CHLRE_12g549350v5 Uncharacterized protein, Chlamydomonas reinhardtii

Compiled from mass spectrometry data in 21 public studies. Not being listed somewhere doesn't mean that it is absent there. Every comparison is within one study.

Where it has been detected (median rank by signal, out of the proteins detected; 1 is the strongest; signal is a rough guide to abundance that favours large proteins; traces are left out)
• cultured cells | rank 710 of 2600 (18 studies, middle half 660 to 930)

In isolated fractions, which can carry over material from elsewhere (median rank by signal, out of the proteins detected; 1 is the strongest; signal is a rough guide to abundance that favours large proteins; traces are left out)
• thylakoids, BN-PAGE gel region | rank 43 of 820 (1 study)
• cultured cells, thylakoid membranes | rank 270 of 1300 (1 study)
• cultured cells, thylakoids | rank 630 of 2200 (1 study)

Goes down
• Chlamydomonas reinhardtii cells grown photoautotrophically in TP medium (strains CC-124, CC-125 and CC-4375 IFT46::YFP) | high light for 24 h vs normal light | 1.7× (n=12)